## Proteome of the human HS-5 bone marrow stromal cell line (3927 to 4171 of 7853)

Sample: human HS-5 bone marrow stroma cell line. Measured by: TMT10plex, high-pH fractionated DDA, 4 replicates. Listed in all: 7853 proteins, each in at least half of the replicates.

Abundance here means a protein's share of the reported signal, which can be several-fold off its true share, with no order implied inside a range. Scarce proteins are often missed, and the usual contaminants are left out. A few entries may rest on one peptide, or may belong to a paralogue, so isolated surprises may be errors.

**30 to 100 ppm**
• A0A087WV81 – Mannose-P-dolichol utilization defect 1 protein
• ABI3BP – Target of Nesh-SH3 [D3YTG3]
• ABL1 – Tyrosine-protein kinase ABL1 [P00519]
• ACOT8 – Acyl-coenzyme A thioesterase 8 [O14734]
• ADI1 – Acireductone dioxygenase [Q9BV57]
• AGPAT3 – 1-acyl-sn-glycerol-3-phosphate acyltransferase gamma [Q9NRZ7]
• AHR – Aryl hydrocarbon receptor [P35869]
• ALDH3A1 – Aldehyde dehydrogenase, dimeric NADP-preferring [A8MYB8]
• ALDOC – Fructose-bisphosphate aldolase C [P09972]
• AP1S1 – AP-1 complex subunit sigma-1A [P61966]
• APBB1IP – Amyloid beta A4 precursor protein-binding family B member 1-interacting protein [Q7Z5R6]
• APIP – Methylthioribulose-1-phosphate dehydratase [Q96GX9]
• ARIH2 – E3 ubiquitin-protein ligase ARIH2 [O95376]
• ARMC10 – Armadillo repeat-containing protein 10 [A0A0J9YWR7]
• ARMH3 – Armadillo-like helical domain-containing protein 3 [Q5T2E6]
• ATP11B – Phospholipid-transporting ATPase IF [Q9Y2G3]
• ATP6AP2 – Renin receptor [H0Y750]
• AURKA – Aurora kinase A [O14965]
• BID – BH3-interacting domain death agonist [P55957]
• BIRC2 – Baculoviral IAP repeat-containing protein 2 [E9PMH5]
• C18orf21 – UPF0711 protein C18orf21 [Q32NC0]
• C7orf25 – UPF0415 protein C7orf25 [Q9BPX7]
• C8orf82 – UPF0598 protein C8orf82 [Q6P1X6]
• CA12 – Carbonic anhydrase 12 [O43570]
• CALCOCO1 – Calcium-binding and coiled-coil domain-containing protein 1 [Q9P1Z2]
• CANT1 – Soluble calcium-activated nucleotidase 1 [Q8WVQ1]
• CASP1 – Caspase [G3V169]
• CCDC12 – Coiled-coil domain-containing protein 12 [Q8WUD4]
• CCDC43 – CCDC43 protein [Q86WV7]
• CCDC58 – Coiled-coil domain-containing protein 58 [C9JQ41]
• CCDC9B – Coiled-coil domain-containing protein 9B [Q6ZUT6]
• CCNT1 – Cyclin-T1 [O60563]
• CD2BP2 – CD2 antigen cytoplasmic tail-binding protein 2 [O95400]
• CD46 – Membrane cofactor protein [P15529]
• CDC20 – Cell division cycle protein 20 homolog [Q12834]
• CDK16 – Cyclin-dependent kinase 16 [Q00536]
• CDR2L – Cerebellar degeneration-related protein 2-like [Q86X02]
• CEBPB – CCAAT/enhancer-binding protein beta [P17676]
• CHCHD6 – MICOS complex subunit [J3QTA6]
• CHEK1 – Serine/threonine-protein kinase Chk1 [J3KN87]
• CHPF2 – Chondroitin sulfate glucuronyltransferase [G5E9W2]
• CISD1 – CDGSH iron-sulfur domain-containing protein 1 [Q9NZ45]
• CKAP2L – Cytoskeleton-associated protein 2-like [Q8IYA6]
• CNPY3 – Protein canopy homolog 3 [Q9BT09]
• CNST – Consortin [Q6PJW8]
• COMMD4 – COMM domain-containing protein 4 [Q9H0A8]
• COPZ1 – Coatomer subunit zeta-1 [F8VVA7]
• COX7A2L – Cytochrome c oxidase subunit 7A2-like, mitochondrial [O14548]
• CPNE7 – Copine-7 [Q9UBL6]
• CPQ – Carboxypeptidase Q [Q9Y646]
• CREBBP – CREB-binding protein [Q92793]
• CRELD2 – Protein disulfide isomerase CRELD2 [Q6UXH1]
• CRK – Adapter molecule crk [P46108]
• CRLF3 – Cytokine receptor-like factor 3 [Q8IUI8]
• CROCC – Rootletin [Q5TZA2]
• CROT – Peroxisomal carnitine O-octanoyltransferase [Q9UKG9]
• CTIF – CBP80/20-dependent translation initiation factor [O43310]
• CXorf38 – Uncharacterized protein CXorf38 [Q8TB03]
• CYB5A – Cytochrome b5 [P00167]
• CYLD – Ubiquitin carboxyl-terminal hydrolase CYLD [Q9NQC7]
• DCAF7 – DDB1- and CUL4-associated factor 7 [P61962]
• DCTD – Deoxycytidylate deaminase [P32321]
• DDHD1 – Phospholipase DDHD1 [Q8NEL9]
• DDT – D-dopachrome decarboxylase [P30046]
• DDX31 – Probable ATP-dependent RNA helicase DDX31 [F8WAJ0]
• DENND10 – DENN domain-containing protein 10 [Q8TCE6]
• DHRS1 – Dehydrogenase/reductase SDR family member 1 [Q96LJ7]
• DICER1 – Endoribonuclease Dicer [Q9UPY3]
• DIMT1 – Dimethyladenosine transferase [Q9UNQ2]
• DLC1 – Rho GTPase-activating protein 7 [Q96QB1]
• DMXL2 – DmX-like protein 2 [Q8TDJ6]
• DNAAF5 – Dynein axonemal assembly factor 5 [Q86Y56]
• DNAJC19 – Mitochondrial import inner membrane translocase subunit TIM14 [Q96DA6]
• DOCK3 – Dedicator of cytokinesis protein 3 [Q8IZD9]
• DRAP1 – Dr1-associated corepressor [C9JCC6]
• DUS2 – tRNA-dihydrouridine(20) synthase [NAD(P)+]-like [Q9NX74]
• DYRK1A – Dual specificity tyrosine-phosphorylation-regulated kinase 1A [Q13627]
• EI24 – Etoposide-induced protein 2.4 homolog [O14681]
• ELOVL1 – Very long chain fatty acid elongase 1 [Q9BW60]
• ELOVL5 – Elongation of very long chain fatty acids protein [A0A0A0MTI6]
• ENPP1 – Ectonucleotide pyrophosphatase/phosphodiesterase family member 1 [P22413]
• EP400 – E1A-binding protein p400 [Q96L91]
• EPN2 – Epsin-2 [I3L2B2]
• ERCC5 – DNA repair protein-complementing XP-G cells [A0A087WUH0]
• FAM118B – Protein FAM118B [E9PMJ2]
• FAM210A – Protein FAM210A [K7EK00]
• FAM234A – Protein FAM234A [Q9H0X4]
• FGF2 – Fibroblast growth factor [A0A087WUF6]
• FIP1L1 – Pre-mRNA 3'-end-processing factor FIP1 [Q6UN15]
• FKBP1A – Peptidyl-prolyl cis-trans isomerase FKBP1A [P62942]
• FNBP4 – Formin-binding protein 4 [Q8N3X1]
• FRMD4A – FERM domain-containing protein 4A [F8WAN4]
• GAR1 – H/ACA ribonucleoprotein complex subunit 1 [Q9NY12]
• GCFC2 – Intron Large complex component GCFC2 [P16383]
• GNB1L – Guanine nucleotide-binding protein subunit beta-like protein 1 [Q9BYB4]
• GPALPP1 – GPALPP motifs-containing protein 1 [A0A0A0MRI1]
• GPSM1 – G-protein-signaling modulator 1 [A0A0A0MSK4]
• GTPBP10 – GTP-binding protein 10 [A4D1E9]
• H2AX – Histone H2AX [P16104]
• HAS2 – Hyaluronan synthase 2 [Q92819]
• hCG_1984214 – HCG1984214, isoform CRA_a [I3L0E3]
• HEATR6 – HEAT repeat-containing protein 6 [A0A087WXZ7]
• HLCS – Biotin--protein ligase [P50747]
• HMGB3 – High mobility group protein B3 [O15347]
• HMGN4 – High mobility group nucleosome-binding domain-containing protein 4 [O00479]
• IDI1 – Isopentenyl-diphosphate Delta-isomerase 1 [Q13907]
• IMP4 – U3 small nucleolar ribonucleoprotein protein IMP4 [H0Y714]
• INPP4B – Inositol polyphosphate 4-phosphatase type II [O15327]
• INTS7 – Integrator complex subunit 7 [Q9NVH2]
• ISOC1 – Isochorismatase domain-containing protein 1 [Q96CN7]
• KCNMA1 – Calcium-activated potassium channel subunit alpha-1 [H0Y379]
• KIF21A – Kinesin-like protein KIF21A [Q7Z4S6]
• KRAS – GTPase KRas [P01116]
• LAMTOR1 – Ragulator complex protein LAMTOR1 [F5GX19]
• LRCH1 – Leucine-rich repeat and calponin homology domain-containing protein 1 [Q9Y2L9]
• LRSAM1 – E3 ubiquitin-protein ligase LRSAM1 [Q6UWE0]
• LSM2 – U6 snRNA-associated Sm-like protein LSm2 [Q9Y333]
• LYPLA1 – Acyl-protein thioesterase 1 [O75608]
• LYSMD2 – LysM and putative peptidoglycan-binding domain-containing protein 2 [Q8IV50]
• LZIC – Protein LZIC [Q8WZA0]
• MAGEA1 – Melanoma-associated antigen 1 [P43355]
• MAIP1 – m-AAA protease-interacting protein 1, mitochondrial [Q8WWC4]
• MAPRE3 – Microtubule-associated protein RP/EB family member 3 [Q9UPY8]
• MARK2 – Serine/threonine-protein kinase MARK2 [E9PC69]
• MBOAT2 – Membrane-bound glycerophospholipid O-acyltransferase 2 [Q6ZWT7]
• MCUB – Calcium uniporter regulatory subunit MCUb, mitochondrial [Q9NWR8]
• MIEN1 – Migration and invasion enhancer 1 [Q9BRT3]
• MKLN1 – Muskelin [Q9UL63]
• MKRN1 – E3 ubiquitin-protein ligase makorin-1 [Q9UHC7]
• MMAB – Corrinoid adenosyltransferase MMAB [Q96EY8]
• MORF4L1 – Mortality factor 4-like protein 1 [Q9UBU8]
• MRPL15 – Large ribosomal subunit protein uL15m [Q9P015]
• MRPL40 – Large ribosomal subunit protein mL40 [Q9NQ50]
• MRPL53 – Large ribosomal subunit protein mL53 [Q96EL3]
• MRPL57 – Large ribosomal subunit protein mL63 [Q9BQC6]
• MRPS34 – 28S ribosomal protein S34, mitochondrial [C9JJ19]
• MTHFS – 5-formyltetrahydrofolate cyclo-ligase [P49914]
• MTX1 – Metaxin-1 [Q13505]
• MVD – Diphosphomevalonate decarboxylase [P53602]
• MYO1F – Unconventional myosin-If [O00160]
• NAA16 – N-alpha-acetyltransferase 16, NatA auxiliary subunit [Q6N069]
• NAB2 – NGFI-A-binding protein 2 [Q15742]
• NARS2 – Asparaginyl-tRNA synthetase [Q96I59]
• NAXE – NAD(P)H-hydrate epimerase [Q8NCW5]
• NDUFAF3 – NADH dehydrogenase [ubiquinone] 1 alpha subcomplex assembly factor 3 [Q9BU61]
• NDUFB5 – NADH dehydrogenase [ubiquinone] 1 beta subcomplex subunit 5, mitochondrial [E7EWP0]
• NDUFS5 – NADH dehydrogenase [ubiquinone] iron-sulfur protein 5 [O43920]
• NKTR – NK-tumor recognition protein [P30414]
• NME7 – Nucleoside diphosphate kinase homolog 7 [Q9Y5B8]
• NTM – Neurotrimin [Q9P121]
• NTPCR – Cancer-related nucleoside-triphosphatase [Q9BSD7]
• NUP42 – Nucleoporin NUP42 [O15504]
• NUSAP1 – Nucleolar and spindle-associated protein 1 [Q9BXS6]
• ORC3 – Origin recognition complex subunit 3 [Q9UBD5]
• PAK1 – Serine/threonine-protein kinase PAK 1 [Q13153]
• PARP9 – Protein mono-ADP-ribosyltransferase PARP9 [Q8IXQ6]
• PCCB – Propionyl-CoA carboxylase beta chain, mitochondrial [C9JQS9]
• PDPK1 – 3-phosphoinositide-dependent protein kinase 1 [E9PER6]
• PHF2 – Lysine-specific demethylase PHF2 [O75151]
• PMM1 – Phosphomannomutase 1 [Q92871]
• POLR2H – DNA-directed RNA polymerases I, II, and III subunit RPABC3 [C9JLU1]
• PPP1CC – Serine/threonine-protein phosphatase PP1-gamma catalytic subunit [P36873]
• PPP4R3B – Serine/threonine-protein phosphatase 4 regulatory subunit 3B [Q5MIZ7]
• PRPF38A – Pre-mRNA-splicing factor 38A [Q8NAV1]
• PSMG1 – Proteasome assembly chaperone 1 [O95456]
• PSMG2 – Proteasome assembly chaperone 2 [K7ENR6]
• PSPH – Phosphoserine phosphatase [C9JBI3]
• PTPRK – Receptor-type tyrosine-protein phosphatase kappa [Q15262]
• PUS1 – tRNA pseudouridine synthase [F5H1S9]
• PYROXD1 – Pyridine nucleotide-disulfide oxidoreductase domain-containing protein 1 [Q8WU10]
• QTRT2 – Queuine tRNA-ribosyltransferase accessory subunit 2 [Q9H974]
• RAB4B – Ras-related protein Rab-4B [P61018]
• RABL3 – Rab-like protein 3 [Q5HYI8]
• RALGAPB – Ral GTPase-activating protein subunit beta [Q86X10]
• REEP3 – Receptor expression-enhancing protein 3 [Q6NUK4]
• RGS10 – Regulator of G-protein signaling 10 [O43665]
• RILPL1 – RILP-like protein 1 [Q5EBL4]
• RMDN2 – Regulator of microtubule dynamics protein 2 [Q96LZ7]
• RPL36A – 60S ribosomal protein L36a [J3KQN4]
• RPP30 – Ribonuclease P protein subunit p30 [P78346]
• RPS19BP1 – Active regulator of SIRT1 [Q86WX3]
• RPS26 – Small ribosomal subunit protein eS26 [P62854]
• RPUSD3 – Mitochondrial mRNA pseudouridine synthase RPUSD3 [Q6P087]
• RSRC2 – Arginine/serine-rich coiled-coil protein 2 [Q7L4I2]
• RTCA – RNA 3'-terminal phosphate cyclase [O00442]
• RTL8C – Retrotransposon Gag-like protein 8C [A6ZKI3]
• SCO1 – Protein SCO1 homolog, mitochondrial [J3QL56]
• SCRN3 – Secernin-3 [A0A087WW14]
• SDC4 – Syndecan-4 [P31431]
• SELENBP1 – Methanethiol oxidase [Q13228]
• SELO – Selenoprotein O [A0A087X0Q9]
• SENP1 – Sentrin-specific protease 1 [Q9P0U3]
• SERINC1 – Serine incorporator 1 [Q9NRX5]
• SGO2 – Shugoshin 2 [Q562F6]
• SH3PXD2A – SH3 and PX domain-containing protein 2A [H0Y507]
• SLC15A4 – Solute carrier family 15 member 4 [Q8N697]
• SLC20A2 – Sodium-dependent phosphate transporter 2 [Q08357]
• SLC27A1 – Long-chain fatty acid transport protein 1 [Q6PCB7]
• SLC4A7 – Sodium bicarbonate cotransporter 3 [Q9Y6M7]
• SLU7 – Pre-mRNA-splicing factor SLU7 [O95391]
• SMARCD1 – SWI/SNF-related matrix-associated actin-dependent regulator of chromatin subfamily D member 1 [Q96GM5]
• SNX12 – Sorting nexin-12 [A0A087X0R6]
• SOCS6 – Suppressor of cytokine signaling 6 [O14544]
• SPAG5 – Sperm-associated antigen 5 [Q96R06]
• SPG11 – Spatacsin [Q96JI7]
• SPG7 – Mitochondrial inner membrane m-AAA protease component paraplegin [Q9UQ90]
• SPR – Sepiapterin reductase [P35270]
• SSR2 – Translocon-associated protein subunit beta [E9PJ35]
• STAMBPL1 – AMSH-like protease [Q96FJ0]
• STK38 – Serine/threonine-protein kinase 38 [Q15208]
• SUMF1 – Sulfatase-modifying factor 1 [E9PF05]
• SUOX – Sulfite oxidase, mitochondrial [P51687]
• SURF1 – Surfeit locus protein 1 [Q15526]
• SUSD5 – Sushi domain-containing protein 5 [O60279]
• SYNM – Desmuslin, isoform CRA_a [A0A075B7B1]
• TANK – TRAF family member-associated NF-kappa-B activator [E7EQA9]
• TDRD3 – Tudor domain-containing protein 3 [Q9H7E2]
• TEAD1 – Transcriptional enhancer factor TEF-1 [H0YE88]
• TFB1M – Dimethyladenosine transferase 1, mitochondrial [Q8WVM0]
• THG1L – Probable tRNA(His) guanylyltransferase [Q9NWX6]
• TLE4 – Transducin-like enhancer protein 4 [Q04727]
• TMEM106B – Transmembrane protein 106B [Q9NUM4]
• TMEM87B – Transmembrane protein 87B [Q96K49]
• TMLHE – Trimethyllysine dioxygenase, mitochondrial [Q9NVH6]
• TNPO2 – Transportin-2 [O14787]
• TPBG – Trophoblast glycoprotein [Q13641]
• TRAPPC10 – Trafficking protein particle complex subunit 10 [P48553]
• TRIM65 – E3 ubiquitin-protein ligase TRIM65 [Q6PJ69]
• TSEN34 – tRNA-splicing endonuclease subunit Sen34 [A0A024R4N9]
• TSPAN6 – Tetraspanin-6 [A0A087WYV6]
• TTF2 – Transcription termination factor 2 [Q9UNY4]
• TYK2 – Tyrosine-protein kinase [E9PM19]
• UBAC2 – Ubiquitin-associated domain-containing protein 2 [Q8NBM4]
• UBXN6 – UBX domain-containing protein 6 [Q9BZV1]
• UCKL1 – Uridine-cytidine kinase-like 1 [Q9NWZ5]
• VPS28 – Vacuolar protein sorting-associated protein 28 homolog [Q9UK41]
• WDR41 – WD repeat-containing protein 41 [Q9HAD4]
• WIZ – Protein Wiz [M0QXA7]
• XIAP – E3 ubiquitin-protein ligase XIAP [P98170]
• YES1 – Tyrosine-protein kinase [J3QRU1]
• ZBTB38 – Zinc finger and BTB domain-containing protein 38 [Q8NAP3]
• ZFPL1 – Zinc finger protein-like 1 [O95159]
• ZFYVE21 – Zinc finger FYVE domain-containing protein 21 [Q9BQ24]
• ZNF148 – Zinc finger protein 148 [Q9UQR1]
• ZNF451 – E3 SUMO-protein ligase ZNF451 [E9PH99]